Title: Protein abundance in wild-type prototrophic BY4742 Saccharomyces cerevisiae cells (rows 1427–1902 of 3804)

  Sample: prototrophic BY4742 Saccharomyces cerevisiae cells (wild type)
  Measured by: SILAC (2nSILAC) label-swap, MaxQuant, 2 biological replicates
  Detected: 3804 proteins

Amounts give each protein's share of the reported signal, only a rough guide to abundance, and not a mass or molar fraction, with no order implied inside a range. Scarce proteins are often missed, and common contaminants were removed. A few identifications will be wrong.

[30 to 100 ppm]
AIM29 (Altered inheritance rate of mitochondria protein 29); ALB1 (Ribosome biogenesis protein ALB1); APE4 (Aspartyl aminopeptidase 4); APL6 (AP-3 complex subunit beta); ARP4 (Actin-related protein 4); ARP5 (Actin-related protein 5); ASF1 (Histone chaperone ASF1); ATP25 (ATPase synthesis protein 25, mitochondrial); AVL9 (Late secretory pathway protein AVL9); BDF1 (Bromodomain-containing factor 1); BET1 (Protein transport protein BET1); BNI1 (Protein BNI1); BRE1 (E3 ubiquitin-protein ligase BRE1); BRO1 (Vacuolar-sorting protein BRO1); BUD14 (Bud site selection protein 14); BUD27 (Bud site selection protein 27); CAD1 (AP-1-like transcription factor YAP2); CCC1 (Protein CCC1); CDC1 (Cell division control protein 1); CEX1 (Cytoplasmic export protein 1).
CHS1 (Chitin synthase 1); CIT2 (Citrate synthase, peroxisomal); CKI1 (Choline kinase); CKS1 (Cyclin-dependent kinases regulatory subunit); CNA1 (Serine/threonine-protein phosphatase 2B catalytic subunit A1); CSE1 (Importin alpha re-exporter); CTK3 (CTD kinase subunit gamma); DBP6 (ATP-dependent RNA helicase DBP6); DBP8 (ATP-dependent RNA helicase DBP8); DOT6 (Transcriptional regulatory protein DOT6); DRS2 (Phospholipid-transporting ATPase DRS2); DSE4 (Glucan endo-1,3-beta-D-glucosidase 1); ECT1 (Ethanolamine-phosphate cytidylyltransferase); EDC3 (Enhancer of mRNA-decapping protein 3); EMC2 (ER membrane protein complex subunit 2); EMP70 (Transmembrane 9 superfamily member 1); ERG3 (Delta(7)-sterol 5(6)-desaturase ERG3); ERJ5 (ER-localized J domain-containing protein 5); ERO1 (Endoplasmic oxidoreductin-1); FAA3 (Long-chain-fatty-acid--CoA ligase 3).
FES1 (Hsp70 nucleotide exchange factor FES1); FET3 (Iron transport multicopper oxidase FET3); FSH1 (Family of serine hydrolases 1); GCN3 (Translation initiation factor eIF2B subunit alpha); GIM4 (Prefoldin subunit 2); GLO1 (Glyoxalase I); GON7 (EKC/KEOPS complex subunit GON7); GRX3 (Monothiol glutaredoxin-3); GSY2 (Glycogen [starch] synthase isoform 2); GTT1 (Glutathione S-transferase 1); HEH2 (Inner nuclear membrane protein HEH2); HEM3 (Porphobilinogen deaminase); HMT1 (Protein arginine N-methyltransferase 1); HPR1 (THO complex subunit HPR1); HXT7/HXT6 (High-affinity hexose transporter HXT7); HYR1 (Glutathione peroxidase-like peroxiredoxin HYR1); INO80 (Chromatin-remodeling ATPase INO80); IPI3 (Pre-rRNA-processing protein IPI3); JEM1 (DnaJ-like chaperone JEM1); KTR3 (Probable mannosyltransferase KTR3).
LEM3 (Phospholipid-transporting ATPase accessory subunit LEM3); LOC1 (60S ribosomal subunit assembly/export protein LOC1); MAM3 (Protein MAM3); MCM2 (DNA replication licensing factor MCM2); MCX1 (ATP-dependent clpX-like chaperone, mitochondrial); MDJ1 (DnaJ homolog 1, mitochondrial); MPD1 (Protein disulfide-isomerase MPD1); NBA1 (Protein NBA1); NGL2 (RNA exonuclease NGL2); NOP9 (Nucleolar protein 9); NPL4 (Nuclear protein localization protein 4); NSA1 (Ribosome biogenesis protein NSA1); NSA2 (Ribosome biogenesis protein NSA2); NUP100 (Nucleoporin NUP100/NSP100); NUP157 (Nucleoporin NUP157); NUP188 (Nucleoporin NUP188); NUP192 (Nucleoporin NUP192); PAC10 (Prefoldin subunit 3); PAF1 (RNA polymerase II-associated protein 1); PAM16 (Mitochondrial import inner membrane translocase subunit TIM16).
PAP1 (Poly(A) polymerase); PDS5 (Sister chromatid cohesion protein PDS5); PFD1 (Prefoldin subunit 1); PHO81 (Phosphate system positive regulatory protein PHO81); PHO91 (Low-affinity phosphate transporter PHO91); PIS1 (CDP-diacylglycerol--inositol 3-phosphatidyltransferase); PSD1 (Phosphatidylserine decarboxylase proenzyme 1, mitochondrial); PTC5 ([Pyruvate dehydrogenase [acetyl-transferring]]-phosphatase 1, mitochondrial); PUF3 (mRNA-binding protein PUF3); RAS1 (Ras-like protein 1); RCL1 (rRNA processing protein RCL1); RDH54 (DNA repair and recombination protein RDH54); REE1 (Regulation of enolase protein 1); RET3 (Coatomer subunit zeta); RGR1 (Mediator of RNA polymerase II transcription subunit 14); RIA1 (Ribosome assembly protein 1); RPB4 (DNA-directed RNA polymerase II subunit RPB4); RPL21A (Large ribosomal subunit protein eL21A); RRP14 (Ribosomal RNA-processing protein 14); RRP15 (Ribosomal RNA-processing protein 15).
RRP40 (Exosome complex component RRP40); RRS1 (Regulator of ribosome biosynthesis); RSC2 (Chromatin structure-remodeling complex subunit RSC2); RSC3 (Chromatin structure-remodeling complex protein RSC3); SAC7 (GTPase-activating protein SAC7); SAD1 (Pre-mRNA-splicing factor SAD1); SBH2 (Protein transport protein SBH2); SCJ1 (DnaJ-related protein SCJ1); SEC22 (Protein transport protein SEC22); SEC65 (Signal recognition particle subunit SEC65); SEN1 (Helicase SEN1); SFB2 (SED5-binding protein 2); SIS2 (Phosphopantothenoylcysteine decarboxylase subunit SIS2); SKI8 (Antiviral protein SKI8); SMC3 (Structural maintenance of chromosomes protein 3); SMY2 (Protein SMY2); SNC1 (Synaptobrevin homolog 1); SOK2 (Protein SOK2); SPB1 (27S pre-rRNA (guanosine(2922)-2'-O)-methyltransferase); SPT8 (SAGA complex subunit SPT8).
SQT1 (Ribosome assembly protein SQT1); SSO1 (Protein SSO1); STU2 (Protein STU2); SUR7 (Protein SUR7); TDH1 (Glyceraldehyde-3-phosphate dehydrogenase 1); TMA17 (Translation machinery-associated protein 17); TMA46 (Translation machinery-associated protein 46); TOP1 (DNA topoisomerase 1); UBC13 (Ubiquitin-conjugating enzyme E2 13); UTP18 (U3 small nucleolar RNA-associated protein 18); VMA7 (V-type proton ATPase subunit F); VRP1 (Verprolin); YJL068C (S-formylglutathione hydrolase); YLR419W (Putative ATP-dependent RNA helicase YLR419W); YMC1 (Mitochondrial glycine transporter YMC1); YTA7 (ATPase histone chaperone YTA7); YVH1 (Tyrosine-protein phosphatase YVH1).

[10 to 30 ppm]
ACL4 (Assembly chaperone of RPL4); ADP1 (Probable ATP-dependent permease); AFG2 (ATPase family gene 2 protein); AGP1 (General amino acid permease AGP1); AIM6 (Altered inheritance of mitochondria protein 6); AKR1 (Palmitoyltransferase AKR1); ALE1 (Lysophospholipid acyltransferase); ALG2 (Alpha-1,3/1,6-mannosyltransferase ALG2); ALG5 (Dolichyl-phosphate beta-glucosyltransferase); ANT1 (Peroxisomal adenine nucleotide transporter 1); APD1 (Actin patches distal protein 1); APL2 (AP-1 complex subunit beta-1); APL4 (AP-1 complex subunit gamma-1); APM3 (AP-3 complex subunit mu); APN1 (Apurinic-apyrimidinic endonuclease 1); ARE2 (Sterol O-acyltransferase 2); ARF2 (ADP-ribosylation factor 2); ARG8 (Acetylornithine aminotransferase, mitochondrial); ARL1 (ADP-ribosylation factor-like protein 1); ARP7 (Actin-related protein 7); ARP9 (Actin-like protein ARP9); ART5 (Arrestin-related trafficking adapter 5); ASG1 (Activator of stress genes 1).
ATF2 (Alcohol O-acetyltransferase 2); ATG42 (Vacuolar serine-type carboxypeptidase ATG42); ATP16 (ATP synthase subunit delta, mitochondrial); AVT1 (Vacuolar amino acid transporter 1); BAP2 (Leu/Val/Ile amino-acid permease); BAS1 (Myb-like DNA-binding protein BAS1); BMT6 (25S rRNA (uridine(2843)-N(3))-methyltransferase); BNI5 (Bud neck protein 5); BOI2 (BEM1-interacting protein 2); BRR2 (Pre-mRNA-splicing helicase BRR2); BUD20 (Bud site selection protein 20); BUD21 (U3 small nucleolar RNA-associated protein 16); BUD22 (Bud site selection protein 22); CAB1 (Pantothenate kinase CAB1); CAB4 (Phosphopantetheine adenylyltransferase); CBP3 (Protein CBP3, mitochondrial); CDC14 (Tyrosine-protein phosphatase CDC14); CDC25 (Cell division control protein 25); CDC9 (DNA ligase 1); CET1 (mRNA-capping enzyme subunit beta); CGI121 (EKC/KEOPS complex subunit CGI121); CHO1 (CDP-diacylglycerol--serine O-phosphatidyltransferase); CHS3 (Chitin synthase 3).
CKB1 (Casein kinase II subunit beta); CLA4 (Serine/threonine-protein kinase CLA4); CMS1 (Protein CMS1); COG6 (Conserved oligomeric Golgi complex subunit 6); COX2 (Cytochrome c oxidase subunit 2); CST26 (2-acyl-1-lysophosphatidylinositol acyltransferase); CST6 (ATF/CREB activator 2); CTF4 (DNA polymerase alpha-binding protein); CUE1 (Coupling of ubiquitin conjugation to ER degradation protein 1); CWH43 (Protein CWH43); CYC1 (Cytochrome c isoform 1); CYR1 (Adenylate cyclase); DBP7 (ATP-dependent RNA helicase DBP7); DCP1 (mRNA-decapping enzyme subunit 1); DDI1 (DNA damage-inducible protein 1); DNF1 (Phospholipid-transporting ATPase DNF1); DOA1 (Protein DOA1); DYN1 (Dynein heavy chain, cytoplasmic); ECM14 (Inactive metallocarboxypeptidase ECM14); EFG1 (rRNA-processing protein EFG1); EFM1 (Protein-lysine N-methyltransferase EFM1); EFM4 (Protein-lysine N-methyltransferase EFM4); EHD3 (Small ribosomal subunit protein mS47).
ELF1 (Transcription elongation factor 1); ELO2 (Fatty acid elongase 2); ELP4 (Elongator complex protein 4); EMC5 (ER membrane protein complex subunit 5); ENT1 (Epsin-1); EPS1 (ER-retained PMA1-suppressing protein 1); EUG1 (Protein disulfide-isomerase EUG1); FAR8 (Factor arrest protein 8); FAT1 (Very long-chain fatty acid transport protein); FCP1 (RNA polymerase II subunit A C-terminal domain phosphatase); FCY2 (Purine-cytosine permease FCY2); FET5 (Iron transport multicopper oxidase FET5); FHL1 (Pre-rRNA-processing protein FHL1); FIP1 (Pre-mRNA polyadenylation factor FIP1); FMP52 (Protein FMP52, mitochondrial); FSH3 (Family of serine hydrolases 3); FTR1 (Plasma membrane iron permease); FUS3 (Mitogen-activated protein kinase FUS3); GAL11 (Mediator of RNA polymerase II transcription subunit 15); GCD10 (tRNA (adenine(58)-N(1))-methyltransferase non-catalytic subunit TRM6); GCD7 (Translation initiation factor eIF2B subunit beta); GCY1 (Glycerol 2-dehydrogenase (NADP(+))); GGA1 (ADP-ribosylation factor-binding protein GGA1).
GPH1 (Glycogen phosphorylase); GPI16 (GPI transamidase component GPI16); GSH1 (Glutamate--cysteine ligase); GTS1 (Protein GTS1); HAL5 (Serine/threonine-protein kinase HAL5); HAT2 (Histone acetyltransferase type B subunit 2); HDA1 (Histone deacetylase HDA1); HEL2 (E3 ubiquitin-protein ligase HEL2); HIF1 (HAT1-interacting factor 1); HOC1 (Putative glycosyltransferase HOC1); HSF1 (Heat shock transcription factor); HTL1 (High temperature lethal protein 1); HTZ1 (Histone H2A.Z); HXT2 (High-affinity glucose transporter HXT2); IGO1 (mRNA stability protein IGO1); IGO2 (mRNA stability protein IGO2); INM1 (Inositol monophosphatase 1); IOC2 (ISWI one complex protein 2); IRA1 (Inhibitory regulator protein IRA1); ISM1 (Isoleucine--tRNA ligase, mitochondrial); ISW2 (ISWI chromatin-remodeling complex ATPase ISW2); IXR1 (Intrastrand cross-link recognition protein); JIP5 (WD repeat-containing protein JIP5).
KTI12 (Protein KTI12); KTR4 (Probable mannosyltransferase KTR4); LAC1 (Ceramide synthase LAC1); LCB4 (Sphingoid long chain base kinase 4); LCP5 (U3 small nucleolar ribonucleoprotein protein LCP5); LDB17 (Protein LDB17); LEC1 (PX domain-containing protein LEC1); LSM12 (Protein LSM12); LSM2 (LSM complex subunit LSM2); LSM5 (LSM complex subunit LSM5); LSO2 (Protein LSO2); MAM33 (Mitochondrial acidic protein MAM33); MAS1 (Mitochondrial-processing peptidase subunit beta); MCD1 (Sister chromatid cohesion protein 1); MDM20 (N-terminal acetyltransferase B complex subunit MDM20); MEF1 (Elongation factor G, mitochondrial); MEX67 (mRNA export factor MEX67); MHP1 (MAP-homologous protein 1); MIC10 (MICOS complex subunit MIC10); MIC19 (MICOS complex subunit MIC19); MNN1 (Alpha-1,3-mannosyltransferase MNN1); MNN10 (Probable alpha-1,6-mannosyltransferase MNN10); MOT1 (TATA-binding protein-associated factor MOT1).
MPD2 (Protein disulfide isomerase MPD2); MRP1 (Small ribosomal subunit protein mS43); MRPL22 (Large ribosomal subunit protein uL22m); MRPL4 (Large ribosomal subunit protein uL29m); MRPL50 (Large ribosomal subunit protein bL9m); MSB1 (Morphogenesis-related protein MSB1); MSC6 (Meiotic sister-chromatid recombination protein 6, mitochondrial); MSN5 (Protein MSN5); MXR1 (Peptide methionine sulfoxide reductase); MYO1 (Myosin-1); MYO3 (Myosin-3); NAB2 (Nuclear polyadenylated RNA-binding protein NAB2); NDC1 (Nucleoporin NDC1); NDI1 (Rotenone-insensitive NADH-ubiquinone oxidoreductase, mitochondrial); NEO1 (Phospholipid-transporting ATPase NEO1); NNF2 (Protein NNF2); NNT1 (Protein N-terminal and lysine N-methyltransferase EFM7); NOP8 (60S ribosome subunit biogenesis protein NOP8); NPY1 (NAD-capped RNA hydrolase NPY1); NSG2 (Protein NSG2); NTE1 (Lysophospholipase NTE1); NUP120 (Nucleoporin NUP120); NUP82 (Nucleoporin NUP82).
OAF1 (Oleate-activated transcription factor 1); OSH6 (Oxysterol-binding protein homolog 6); OSM1 (Fumarate reductase 2); OST1 (Dolichyl-diphosphooligosaccharide--protein glycosyltransferase subunit 1); OST3 (Dolichyl-diphosphooligosaccharide--protein glycosyltransferase subunit 3); PAM17 (Presequence translocated-associated motor subunit PAM17, mitochondrial); PAR32 (Protein PAR32); PBA1 (Proteasome chaperone 1); PBY1 (Probable tubulin--tyrosine ligase PBY1); PDC2 (Protein PDC2); PDR12 (ATP-dependent permease PDR12); PEA2 (Protein PEA2); PEP8 (Carboxypeptidase Y-deficient protein 8); PEX14 (Peroxisomal membrane protein PEX14); PGS1 (CDP-diacylglycerol--glycerol-3-phosphate 3-phosphatidyltransferase); PHO84 (Inorganic phosphate transporter PHO84); PHO86 (Inorganic phosphate transporter PHO86); PIB2 (Glutamine sensor PIB2); PIK1 (Phosphatidylinositol 4-kinase PIK1); PIN3 ([PSI+] inducibility protein 3); PKC1 (Protein kinase C-like 1); PLB1 (Lysophospholipase 1); PLB2 (Lysophospholipase 2).
PMU1 (Probable phosphoglycerate mutase PMU1); PNP1 (Purine nucleoside phosphorylase); POL1 (DNA polymerase alpha catalytic subunit A); POL31 (DNA polymerase delta small subunit); POM33 (Pore membrane protein of 33 kDa); POM34 (Nucleoporin POM34); PPN1 (Endopolyphosphatase); PPZ1 (Serine/threonine-protein phosphatase PP-Z1); PRP19 (Pre-mRNA-processing factor 19); PSG1 (PMA1 stabilization in the Golgi protein 1); PSK1 (Serine/threonine-protein kinase PSK1); PSR1 (Phosphatase PSR1); PTP3 (Tyrosine-protein phosphatase 3); PUS4 (tRNA pseudouridine synthase 4); PXR1 (Protein PXR1); QDR2 (Quinidine resistance protein 2); RAD27 (Flap endonuclease 1); RAD55 (DNA repair protein RAD55); RCN2 (Regulator of calcineurin 2); RCY1 (Recyclin-1); REI1 (Cytoplasmic 60S subunit biogenesis factor REI1); RFA3 (Replication factor A protein 3); RFC4 (Replication factor C subunit 4).
RGD1 (RHO GTPase-activating protein RGD1); RGD2 (Rho-GTPase-activating protein RGD2); RIO1 (Serine/threonine-protein kinase RIO1); RIP1 (Cytochrome b-c1 complex subunit Rieske, mitochondrial); RLF2 (Chromatin assembly factor 1 subunit A); RNH202 (Ribonuclease H2 subunit B); ROX1 (Repressor ROX1); RPA34 (DNA-directed RNA polymerase I subunit RPA34); RPB10 (DNA-directed RNA polymerases I, II, and III subunit RPABC5); RPC17 (DNA-directed RNA polymerase III subunit RPC9); RPC53 (DNA-directed RNA polymerase III subunit RPC4); RPP1 (Ribonuclease P/MRP protein subunit RPP1); RPS26B (Small ribosomal subunit protein eS26B); RRP43 (Exosome complex component RRP43); RRP45 (Exosome complex component RRP45); RRP7 (Ribosomal RNA-processing protein 7); RRP8 (25S rRNA (adenine(645)-N(1))-methyltransferase); RSC1 (Chromatin structure-remodeling complex subunit RSC1); RSC30 (Chromatin structure-remodeling complex protein RSC30); RSC58 (Chromatin structure-remodeling complex protein RSC58); RSC6 (Chromatin structure-remodeling complex protein RSC6); RSN1 (Uncharacterized protein RSN1); RSR1 (Ras-related protein RSR1).
RTS1 (Serine/threonine-protein phosphatase 2A 56 kDa regulatory subunit delta isoform); RTT103 (Regulator of Ty1 transposition protein 103); RUD3 (GRIP domain-containing protein RUD3); SAN1 (Protein SAN1); SAP190 (SIT4-associating protein SAP190); SCH9 (Serine/threonine-protein kinase SCH9); SCT1 (Glycerol-3-phosphate O-acyltransferase 1); SDC1 (COMPASS component SDC1); SDH8 (Succinate dehydrogenase assembly factor 4, mitochondrial); SDS23 (Protein SDS23); SEC12 (Guanine nucleotide-exchange factor SEC12); SEC62 (Translocation protein SEC62); SEM1 (26S proteasome complex subunit SEM1); SFH1 (Chromatin structure-remodeling complex subunit SFH1); SFT1 (Protein transport protein SFT1); SGD1 (Suppressor of glycerol defect protein 1); SGM1 (Protein SGM1); SGN1 (RNA-binding protein SGN1); SIP5 (Protein SIP5); SIT4 (Serine/threonine-protein phosphatase PP1-1); SKG3 (Protein SKG3); SKT5 (Chitin synthase regulator SKT5); SLK19 (Kinetochore protein SLK19).
SLM1 (Phosphatidylinositol 4,5-bisphosphate-binding protein SLM1); SMC1 (Structural maintenance of chromosomes protein 1); SNZ1 (Pyridoxal 5'-phosphate synthase subunit SNZ1); SOL1 (6-phosphogluconolactonase-like protein 1); SOL2 (6-phosphogluconolactonase-like protein 2); SPC2 (Signal peptidase complex subunit 2); SPC3 (Signal peptidase complex subunit 3); SPC97 (Spindle pole body component SPC97); SPE1 (Ornithine decarboxylase); SRP102 (Signal recognition particle receptor subunit beta); SRP14 (Signal recognition particle subunit SRP14); SSE2 (Heat shock protein homolog SSE2); STE4 (Guanine nucleotide-binding protein subunit beta); STT4 (Phosphatidylinositol 4-kinase STT4); STV1 (V-type proton ATPase subunit a, Golgi isoform); SUR2 (Sphingolipid C4-hydroxylase SUR2); SWA2 (Auxilin-like clathrin uncoating factor SWA2); SWP1 (Dolichyl-diphosphooligosaccharide--protein glycosyltransferase subunit SWP1); TAF10 (SAGA complex/transcription factor TFIID complex subunit TAF10); TAF4 (Transcription initiation factor TFIID subunit 4); TAH18 (NADPH-dependent diflavin oxidoreductase 1); TCD1 (tRNA threonylcarbamoyladenosine dehydratase 1); TDA11 (Topoisomerase I damage affected protein 11).
TDA3 (Putative oxidoreductase TDA3); TED1 (Protein TED1); TFA2 (Transcription initiation factor IIE subunit beta); TFC7 (Transcription factor tau 55 kDa subunit); TGL1 (Sterol esterase TGL1); TGL3 (Triacylglycerol lipase 3); TIM54 (Mitochondrial import inner membrane translocase subunit TIM54); TMA16 (Translation machinery-associated protein 16); TMA64 (Translation machinery-associated protein 64); TOS7 (Uncharacterized membrane protein TOS7); TPO3 (Polyamine transporter 3); TRM44 (tRNA (uracil-O(2)-)-methyltransferase); TRM5 (tRNA (guanine(37)-N(1))-methyltransferase); TRS31 (Trafficking protein particle complex subunit 31); TY1B-JR2 (Transposon Ty1-JR2 Gag-Pol polyprotein); TY3B-G/TY3B-I (Transposon Ty3-G Gag-Pol polyprotein); TYR1 (Prephenate dehydrogenase [NADP(+)]); UBA4 (Adenylyltransferase and sulfurtransferase UBA4); UBC4 (Ubiquitin-conjugating enzyme E2 4); UBP10 (Ubiquitin carboxyl-terminal hydrolase 10); UBP14 (Ubiquitin carboxyl-terminal hydrolase 14); UBP15 (Ubiquitin carboxyl-terminal hydrolase 15); UBR1 (E3 ubiquitin-protein ligase UBR1).
UFD1 (Ubiquitin fusion degradation protein 1); URB2 (Nucleolar pre-ribosomal-associated protein 2); URE2 (Transcriptional regulator URE2); UTP23 (rRNA-processing protein UTP23); UTP6 (U3 small nucleolar RNA-associated protein 6); UTR4 (Enolase-phosphatase E1); VCX1 (Vacuolar calcium ion transporter); VHS2 (Protein VHS2); VPS29 (Vacuolar protein sorting-associated protein 29); VPS72 (Vacuolar protein sorting-associated protein 72); VTI1 (t-SNARE VTI1); WHI2 (Growth regulation protein); WHI4 (Protein WHI4); YAP1 (AP-1-like transcription factor YAP1); YAP3 (AP-1-like transcription factor YAP3); YBR053C (Uncharacterized protein YBR053C); YBR056W (Uncharacterized glycosyl hydrolase YBR056W); YBR085C-A (Uncharacterized protein YBR085C-A); YCR016W (Uncharacterized protein YCR016W); YCR087C-A (UPF0743 protein YCR087C-A); YER134C (Putative magnesium-dependent phosphatase YER134C); YGL117W (Uncharacterized protein YGL117W); YGR111W (Uncharacterized protein YGR111W).
YIF1 (Protein transport protein YIF1); YIL108W (Putative zinc metalloproteinase YIL108W); YIM1 (Protein YIM1); YKL063C (Uncharacterized protein YKL063C); YKR070W (Mitochondrial hydrolase YKR070W); YML020W (Uncharacterized protein YML020W); YML131W (Uncharacterized membrane protein YML131W); YMR209C (Uncharacterized protein YMR209C); YNL035C (Uncharacterized WD repeat-containing protein YNL035C); YNL040W (Putative alanyl-tRNA editing protein alaX); YNL115C (Uncharacterized vacuolar membrane protein YNL115C); YOR131C (Uncharacterized hydrolase YOR131C); YPK9 (Vacuolar cation-transporting ATPase YPK9); YPQ1 (Vacuolar lysine transporter YPQ1); YPR172W (Pyridoxamine 5'-phosphate oxidase homolog); YPT6 (GTP-binding protein YPT6); YRA2 (RNA annealing protein YRA2).